**BPTI/Kunitz inhibitor domain-containing protein (CELE_K11D12.13) in Caenorhabditis elegans [Q4R127]**

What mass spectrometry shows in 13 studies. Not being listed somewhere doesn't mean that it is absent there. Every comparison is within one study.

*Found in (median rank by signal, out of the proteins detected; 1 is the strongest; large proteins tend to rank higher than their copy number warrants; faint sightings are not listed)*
- adult worm; rank 630 of 1900 (1 study)
- whole animal; rank 1600 of 3300 (2 studies, 630 to 2500)
- whole organism; rank 1900 of 4000 (4 studies, 1400 to 2900)
- whole body; rank 2200 of 5100 (5 studies, 780 to 3000)

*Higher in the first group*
- adult day 10 vs adult day 1 [single whole adult Caenorhabditis elegans worms]: 3.3× (n=10)
- adult day 5 vs adult day 1 [single whole adult Caenorhabditis elegans worms]: 2.3× (n=11)
- day 5 vs day 1 of adulthood, wild type [whole adult C. elegans worms]: 1.7× (n=4)
- day 15 vs day 1 of adulthood, wild type [whole adult C. elegans worms]: 2.1× (n=4)
- cisplatin (300 ug/ml, 6 h) vs untreated [1-day-old adult Caenorhabditis elegans wild-type worms]: 1.3× (n=4)

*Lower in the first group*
- mobility class C vs mobility class A [single whole aged Caenorhabditis elegans worms]: 2.8× (n=10)
- mobility class C vs mobility class B [single whole aged Caenorhabditis elegans worms]: 1.9× (n=10)
- 200 µg/mL silica nanoparticles vs water mock control [whole 4-day-old adult Caenorhabditis elegans EG1285 unc-47p::GFP GABAergic reporter worms]: 1.7× (n=6)